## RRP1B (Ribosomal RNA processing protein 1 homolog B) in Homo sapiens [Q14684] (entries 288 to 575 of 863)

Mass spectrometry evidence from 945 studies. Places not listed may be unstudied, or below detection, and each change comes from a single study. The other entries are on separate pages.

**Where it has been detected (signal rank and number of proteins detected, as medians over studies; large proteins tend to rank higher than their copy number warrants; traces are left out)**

iPSC-derived cardiomyocyte differentiation culture: #1600 of 4400 (1 study)
MM.1S cells: #1800 of 5600 (8 studies, middle half 1300 to 2200)
RMG-1 cells: #1200 of 2500 (1 study)
A375R cells: #1800 of 5600 (1 study)
Caco-2 cells: #1700 of 5200 (5 studies, 1200 to 3200)
neurons: #1800 of 5800 (1 study)
double-positive cells: #1800 of 5800 (1 study)
telencephalic organoids: #1800 of 5900 (1 study)
iPSC-derived myoblasts: #1800 of 5700 (1 study)
MFM223 and MDA-MB-231 cells: #2000 of 6900 (1 study)
A1847 cells: #1600 of 4400 (1 study)
SUP-T1 cells: #1200 of 2700 (2 studies, 1000 to 1400)
MCF-7 cells: #1800 of 5600 (24 studies, middle half 1500 to 2100)
AML blasts: #1800 of 5800 (2 studies, 1500 to 2200)
SK-N-SH cells: #1400 of 3300 (1 study)
THP-1 cells: #1700 of 5100 (15 studies, middle half 1600 to 2000)
Mast97 cells: #2300 of 8700 (1 study)
HaCaT cells: #2100 of 7100 (4 studies, 730 to 2700)
HLE-B3 cells: #1700 of 4600 (1 study)
GSC456 glioblastoma stem cells: #2100 of 7000 (1 study)
pericytes (Homo sapiens with Severe acute respiratory syndrome coronavirus 2): #2000 of 6500 (1 study)
2102Ep cells: #1400 of 3200 (1 study)
HT-1080 cells: #1800 of 5000 (5 studies, 1000 to 3000)
HFFF2 cells: #2000 of 6700 (1 study)
HPDE cells: #1200 of 2500 (1 study)
HEK293A cells: #1600 of 4400 (1 study)
colon organoids: #2200 of 7500 (1 study)
SK-N-SH cells (Homo sapiens with Severe acute respiratory syndrome coronavirus 2): #1700 of 4600 (1 study)
CHME3 cells: #1500 of 3800 (1 study)
SK-N-SH cells (Homo sapiens with Japanese encephalitis virus): #1400 of 3200 (1 study)
BLM cells: #2200 of 7700 (1 study)
iPSC-derived neurons: #2000 of 6600 (5 studies, 1000 to 3500)
143B cells: #1700 of 4500 (1 study)
OV81.2 cells: #2100 of 7200 (1 study)
TT cells: #2300 of 8100 (1 study)
H441 cells: #2200 of 7600 (3 studies, 1500 to 2200)
imBMEP-A cells: #1500 of 3500 (1 study)
T-ALL cells: #1800 of 4800 (2 studies, 1300 to 2200)
AC16 cells (Homo sapiens with Severe acute respiratory syndrome coronavirus 2): #1700 of 4400 (1 study)
stem cell-derived islets: #1700 of 4700 (1 study)
pericytes (Homo sapiens with Human immunodeficiency virus 1 with Severe acute respiratory syndrome coronavirus 2): #2100 of 6500 (1 study)
HFFF-TERT fibroblasts: #2100 of 6900 (2 studies, 1700 to 2500)
SK-OV-3 cells: #1700 of 4400 (4 studies, 1100 to 2500)
UM-UC-3 cells: #1800 of 5200 (1 study)
activated CD4+ T cells: #1500 of 3400 (1 study)
RPTEC/TERT1 cells: #1500 of 3300 (2 studies)
liver sinusoidal endothelial cells: #2100 of 6800 (1 study)
Calu-3 cells: #2200 of 7400 (2 studies, 1100 to 3400)
AML cells: #2000 of 5800 (4 studies, 840 to 2800)
COR-L24 cells: #2400 of 8500 (1 study)
KARPAS-45 cells: #1500 of 3400 (1 study)
SW1990 cells: #2200 of 7000 (1 study)
HFFF-TERT fibroblasts (Homo sapiens with Vaccinia virus): #2200 of 6900 (2 studies, 1800 to 2600)
dermal microvascular endothelial cells: #2100 of 6700 (2 studies, 1400 to 2900)
lentoid bodies: #2500 of 8700 (1 study)
SK-N-SH cells (Homo sapiens with West Nile virus): #1500 of 3200 (1 study)
NCI-H660 cells: #2600 of 9500 (1 study)
SiHa cells (Homo sapiens with Human papillomavirus type 16): #1700 of 3900 (1 study)
NCI-H1975 cells: #2300 of 7900 (1 study)
A431/CCKBR cells: #1600 of 3500 (1 study)
SW1463 cells: #2500 of 8600 (1 study)
fibroblasts (Homo sapiens with human cytomegalovirus): #2200 of 6600 (1 study)
T47D cells: #2000 of 5700 (4 studies, 980 to 2000)
BJ-5ta cells: #2100 of 6400 (1 study)
OPM-2 cells: #2400 of 8100 (1 study)
pericytes: #2200 of 6500 (1 study)
VCaP cells: #2100 of 6300 (2 studies, 2100 to 2200)
enteroids: #2100 of 6300 (1 study)
bone marrow plasma cells: #1900 of 4900 (2 studies, 1100 to 2700)
H1299 cells: #2100 of 5900 (2 studies, 1900 to 2300)
BEAS-2B cells: #2000 of 5200 (2 studies, 1800 to 2200)
ARPE-19 cells: #2200 of 6600 (2 studies, 1600 to 2800)
PC-3 and PC-3M cells: #1400 of 2600 (1 study)
BT-549 cells: #2300 of 7000 (3 studies, 1700 to 2400)
intrahepatic cholangiocarcinoma cell lines: #1400 of 2700 (1 study)
blastocyst: #2100 of 5800 (1 study)
BPH1 cells: #1100 of 1600 (1 study)
naive T cells: #2000 of 5400 (1 study)
CD4+ CAR-T cells: #2000 of 5100 (1 study)
memory T cells: #2100 of 5500 (1 study)
diffuse intrinsic pontine glioma cells: #1400 of 2600 (1 study)
cervical squamous cell carcinoma cells: #2200 of 6300 (1 study)
GAMG cells: #2300 of 7000 (2 studies, 1700 to 2900)
spleen: #1600 of 3200 (1 study)
HPAF-II cells: #2000 of 4900 (1 study)
bladder cancer cell lines: #2000 of 4900 (1 study)
MV4-11 cells: #2300 of 6700 (5 studies, 1500 to 2600)
valve interstitial cells: #2500 of 7600 (1 study)
metastatic pancreatic ductal adenocarcinoma tumor: #2400 of 7000 (1 study)
induced regulatory T cells: #1700 of 3500 (1 study)
regulatory T cells: #1600 of 3100 (1 study)
iPSC-derived retinal pigment epithelium: #2500 of 7600 (1 study)
CD4+CCR6+ T cells: #2000 of 5000 (1 study)
THP-1 cells (Homo sapiens with Semliki Forest virus): #2000 of 4900 (1 study)
Huh1 cells: #2200 of 5900 (2 studies, 2100 to 2300)
Panc-1 cells: #2300 of 6600 (5 studies, 2000 to 2700)
OCI-AML3 cells: #2100 of 5100 (2 studies, 1800 to 2300)
CD34+ bone marrow cells: #1900 of 4100 (1 study)
HPAC cells: #2300 of 6100 (1 study)
OVSAHO cells: #2100 of 5000 (1 study)
cerebral organoids: #2200 of 5700 (8 studies, middle half 1900 to 2600)
acute myeloid leukemia cells: #1900 of 4300 (1 study)
IMR-32 cells: #1700 of 3200 (1 study)
AsPC-1 cells: #2100 of 5300 (2 studies, 1700 to 2600)
N/TERT keratinocytes: #2000 of 4700 (1 study)
hepatic stellate cells: #2400 of 6400 (1 study)
OMM2.5 cells: #1700 of 3400 (1 study)
conventional CD4+ T cells: #1600 of 3000 (1 study)
glioma stem cells: #2500 of 7000 (3 studies, 1800 to 2900)
A549 cells (Homo sapiens with Severe acute respiratory syndrome coronavirus 2): #1900 of 4100 (4 studies, 1300 to 2300)
limbal epithelial stem cells: #1900 of 4100 (1 study)
AGS cells: #2200 of 5300 (3 studies, 2000 to 2400)
EBC-1 cells: #2500 of 7100 (1 study)
colorectal cancer organoids: #2400 of 6300 (2 studies, 1700 to 3200)
brain microvascular endothelial cells: #2500 of 6500 (2 studies, 1600 to 3300)
CHLA-266 cells: #1600 of 2700 (1 study)
brainstem organoids: #1700 of 3000 (1 study)
RPE1 cells: #2200 of 5100 (2 studies, 2000 to 2400)
Hs 578T cells: #2300 of 5600 (2 studies, 1500 to 3100)
retinal pigment epithelium: #2600 of 7100 (1 study)
RT-112 cells: #1600 of 2600 (1 study)
Huh7 xenograft tumor (Homo sapiens with Mus musculus): #2100 of 4400 (1 study)
SK-MEL-239 cells: #2200 of 4700 (1 study)
H4 neuroglioma cells: #1900 of 3500 (1 study)
proximal tubular epithelial cells: #2500 of 6400 (1 study)
CD3+ T cells: #1800 of 3100 (1 study)
SUIT-2 cells: #1500 of 2300 (2 studies, 1400 to 1700)
BT-474 cells: #2500 of 6100 (3 studies, 1200 to 2900)
KURAMOCHI cells: #2300 of 5100 (1 study)
WM-266-4 cells: #1600 of 2500 (1 study)
OE33 cells: #2200 of 4600 (2 studies, 2000 to 2400)
LNCaP cells: #2500 of 6100 (6 studies, 900 to 3400)
iPSC-derived endothelial cells: #2600 of 6700 (1 study)
U251 cells: #2400 of 5400 (3 studies, 1600 to 2400)
leukemic stem/progenitor cells: #2900 of 7800 (1 study)
ovarian tumor: #2800 of 7300 (3 studies, 2700 to 4300)
tumor: #2600 of 6200 (1 study)
SK-HEP-1 cells: #2000 of 3600 (1 study)
HFF-1 cells (Homo sapiens with Human betaherpesvirus 5): #2300 of 5100 (1 study)
Capan-2 cells: #2300 of 4900 (1 study)
brain organoids (Homo sapiens with Oropouche virus): #2400 of 5200 (1 study)
pluripotent stem cell-derived neurons: #2100 of 4100 (1 study)
HUVEC: #2700 of 6500 (5 studies, 1400 to 3400)
iPSC-derived dopaminergic neurons: #3100 of 8800 (1 study)
medulloblastoma tumor: #3100 of 8300 (1 study)
skin tumor: #2700 of 6500 (1 study)
cancer-associated fibroblasts: #2800 of 6700 (2 studies, 2100 to 3400)
iPSC-derived cortical neurons: #2500 of 5500 (2 studies, 2400 to 2600)
EGI-1 cells: #2600 of 5800 (1 study)
MNT-1 cells: #2600 of 5800 (2 studies, 2200 to 3000)
intracellular in epithelial cells (Pseudomonas aeruginosa with Homo sapiens): #2200 of 4200 (1 study)
Panc 10.05 cells: #2500 of 5500 (1 study)
ventricular zone: #1700 of 2600 (1 study)
frontal lobe: #1900 of 2900 (1 study)
OECM-1 cells: #2800 of 6700 (1 study)
A549-ACE2 cells (Homo sapiens with Severe acute respiratory syndrome-related coronavirus): #2700 of 5700 (1 study)
umbilical vein endothelial cells: #2600 of 5600 (4 studies, 1700 to 3200)
brain endothelial cells: #3300 of 8500 (1 study)
RCC4 cells: #2800 of 6300 (1 study)
mesangial cells: #2900 of 6800 (1 study)
breast: #2700 of 5900 (1 study)
SCC-25 cells: #2000 of 3300 (1 study)
H226 cells: #2000 of 3100 (1 study)
cortical organoids: #2500 of 4900 (3 studies, 2100 to 3000)
keratinocytes: #2400 of 4600 (2 studies, 1700 to 3100)
MKL-1 cells (Homo sapiens with Merkel cell polyomavirus): #2300 of 3900 (1 study)
monocyte-derived macrophages: #2800 of 5700 (4 studies, 2200 to 3700)
vertebra bone marrow: #2700 of 5400 (1 study)
THP-1 macrophages: #2700 of 5500 (5 studies, 1200 to 3400)
aortic endothelial cells: #3400 of 8600 (1 study)
AC16 cells: #3000 of 6500 (2 studies, 2800 to 3100)
NCI-H292 cells: #2800 of 6000 (1 study)
skin fibroblasts: #2300 of 4100 (3 studies, 1100 to 3500)
iPSC-derived astrocytes: #3100 of 6800 (4 studies, 1700 to 3800)
thymus: #2100 of 3100 (1 study)
glioblastoma stem cells: #2200 of 3400 (1 study)
endothelial colony forming cells: #3400 of 8300 (1 study)
HSC-6 cells: #2100 of 3200 (1 study)
H4 cells: #2700 of 5100 (1 study)
cholangiocytes: #3200 of 7500 (1 study)
coronary artery smooth muscle cells: #2400 of 4000 (1 study)
granulosa cells: #2700 of 5200 (2 studies, 2400 to 3100)
HFF-1 cells: #3200 of 7200 (2 studies, 2300 to 4100)
tonsil: #2700 of 5000 (1 study)
MRC-5 cells: #2600 of 4700 (2 studies, 2000 to 3200)
PeTa cells: #2300 of 3700 (1 study)
HGEK-16 gingival keratinocytes: #2100 of 3100 (1 study)
kidney endothelial cells: #3500 of 8500 (1 study)
IMR-90 cells: #3300 of 7500 (1 study)
differentiated neural progenitor cells: #3000 of 5900 (1 study)
pancreatic stellate cells: #2500 of 4200 (1 study)
lung endothelial cells: #3600 of 8500 (1 study)
iPSC-derived macrophages: #3300 of 7200 (2 studies, 2900 to 3700)
BT40 cells: #2600 of 4600 (1 study)
medulloblastoma: #3400 of 7700 (2 studies, 3000 to 3800)
MCF7-TR cells: #2200 of 3100 (1 study)
LGG275 astrocytoma cells: #2800 of 5300 (1 study)
germinal vesicle oocytes: #3000 of 6000 (1 study)
skin: #2800 of 5000 (2 studies, 2300 to 3200)
CaOV3 cells: #2800 of 5000 (1 study)
breast tumor: #2700 of 4600 (3 studies, 2300 to 3800)
bronchial epithelial cells: #3000 of 5500 (1 study)
pancreas: #3200 of 6200 (1 study)
dermal fibroblasts: #3200 of 6400 (3 studies, 1700 to 5000)
astrocytes (Homo sapiens with Human immunodeficiency virus 1 with Severe acute respiratory syndrome coronavirus 2): #3000 of 5600 (1 study)
BeWo b30 cells: #2600 of 4000 (1 study)
peripheral blood mononuclear cells: #3200 of 6300 (3 studies, 2400 to 4400)
MRC-5 cells (Homo sapiens with Simian adenovirus Y25 with Severe acute respiratory syndrome coronavirus 2): #3100 of 5900 (1 study)
HSMM-C3 cells: #2600 of 4100 (1 study)
microglia: #3500 of 7200 (1 study)
DKFZ-BT40 cells: #3100 of 5600 (1 study)
liver: #3100 of 5600 (3 studies, 1400 to 3500)
patient-derived tumoroids: #3400 of 6600 (1 study)
iPSC-derived astrocytes (Homo sapiens with JC polyomavirus): #3600 of 7600 (1 study)
coronary artery endothelial cells: #2900 of 4800 (2 studies, 2500 to 3300)
melanoma: #3600 of 7400 (2 studies, 3200 to 4100)
astrocytes (Homo sapiens with Severe acute respiratory syndrome coronavirus 2): #3200 of 5600 (1 study)
2-cell embryo: #3300 of 6100 (1 study)
pelvis bone marrow: #3200 of 5500 (1 study)
LX-2 cells: #3700 of 7300 (2 studies, 2800 to 4600)
WaGa cells (Homo sapiens with Merkel cell polyomavirus): #2800 of 4200 (1 study)
Ewing sarcoma cells: #3700 of 7300 (1 study)
HFFF-TERT fibroblasts (Homo sapiens with human cytomegalovirus): #3300 of 5800 (1 study)
jejunal enteroids: #3600 of 6700 (1 study)
colorectal tumor: #3900 of 8000 (2 studies, 3300 to 4600)
astrocytes: #3300 of 5600 (1 study)
endothelial cells: #2900 of 4300 (1 study)
lung microvascular endothelial cells: #3000 of 4600 (1 study)
soleus muscle: #3400 of 5800 (1 study)
liver endothelial cells: #4100 of 8400 (1 study)
midbrain organoids: #3600 of 6300 (1 study)
DKFZ-BT66 cells: #3400 of 5700 (1 study)
blood outgrowth endothelial cells: #4200 of 8300 (1 study)
synovial membrane: #3800 of 7000 (1 study)
hepatocytes: #3400 of 5200 (1 study)
cardiac endothelial cells: #4300 of 8400 (1 study)
SNU-387 cells: #3800 of 6300 (2 studies, 3200 to 4400)
choroid plexus organoids: #3800 of 6300 (1 study)
lung tumor: #4000 of 6800 (2 studies, 3700 to 4200)
skin organoid epidermis: #4100 of 7100 (1 study)
pancreatic neuroendocrine neoplasm: #4000 of 7000 (1 study)
bronchial epithelial cells (Homo sapiens with Severe acute respiratory syndrome coronavirus 2): #3600 of 5400 (1 study)
iPSC-derived microglia: #4000 of 6700 (2 studies, 3600 to 4500)
intestinal epithelial cell monolayers: #3700 of 5500 (1 study)
pancreatic tumor: #4500 of 8200 (2 studies, 4100 to 5000)
testis: #3800 of 5700 (1 study)
gingival fibroblasts (Homo sapiens with Human alphaherpesvirus 1): #3600 of 5200 (1 study)
transplanted colon organoids: #4100 of 6700 (1 study)
bronchial epithelial cells (Homo sapiens with Severe acute respiratory syndrome-related coronavirus): #3700 of 5400 (1 study)
head and neck squamous cell carcinoma tumor: #4900 of 9200 (1 study)
placenta barrier model: #4400 of 7000 (1 study)
lung: #5200 of 9800 (2 studies, 3600 to 6800)
mammary xenograft tumor (Homo sapiens with Mus musculus): #4800 of 8100 (1 study)
organotypic epidermis: #4400 of 6700 (1 study)
exocrine pancreas: #4500 of 6700 (1 study)
liver metastasis: #4700 of 7000 (1 study)

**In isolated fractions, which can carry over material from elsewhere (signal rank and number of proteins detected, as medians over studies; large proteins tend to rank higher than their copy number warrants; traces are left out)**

HCT116 cells, nucleoli: #28 of 970 (1 study)
HAP1 cells, nucleus: #99 of 2400 (1 study)
RPE1 cells, chromatin: #180 of 4600 (1 study)
KBM-7 cells, chromatin: #200 of 3200 (1 study)
HL-60 cells, nucleus: #140 of 1300 (1 study)
HEK293 cells, Sarkosyl-soluble fraction: #230 of 3300 (1 study)
HEK293 cells, chromatin: #290 of 4500 (1 study)
Huh7 cells, nucleus: #300 of 4200 (1 study)
HEK293 cells, polysome fractions 11-20: #220 of 2300 (1 study)
REH cells, nucleus: #200 of 1400 (1 study)
HCT116 cells, nucleus: #300 of 2700 (3 studies, 130 to 670)
HEK293T cells, microsomes: #490 of 6400 (1 study)
Huh7 cells, polysomes (Homo sapiens with Poliovirus): #200 of 990 (1 study)
SU-DHL-5 cells, chromatin: #380 of 3400 (1 study)
Jurkat cells, nucleus: #300 of 1900 (1 study)
Huh7 cells, polysomes (Homo sapiens with Zika virus): #220 of 960 (1 study)
Huh7 cells, polysomes: #230 of 990 (1 study)
Huh7 cells, polysomes (Homo sapiens with Dengue virus): #220 of 880 (1 study)
fibroblasts, nucleus: #620 of 6600 (1 study)
U2OS cells, chromatin: #510 of 4400 (2 studies, 370 to 650)
H1299 cells, nuclear inclusions: #450 of 3300 (1 study)
fibroblasts, nucleus (Homo sapiens with Murine respirovirus): #670 of 6600 (1 study)
HEK293 cells, polysome fractions 9-10: #480 of 2900 (1 study)
HEK293 cells, nucleoplasm: #540 of 3700 (2 studies, 450 to 640)
BEAS-2B cells, nucleus: #540 of 3600 (1 study)
MDA-MB-231 cells, nucleus: #690 of 4600 (1 study)
U2OS cells, nucleus: #570 of 3100 (1 study)
REH cells, cell surface: #500 of 2300 (1 study)
foreskin fibroblasts, nucleus: #740 of 4500 (1 study)
SEM cells, cell surface: #560 of 2400 (1 study)
BEL-1 cells, cell surface: #580 of 2300 (1 study)
RS4;11 cells, cell surface: #640 of 2600 (1 study)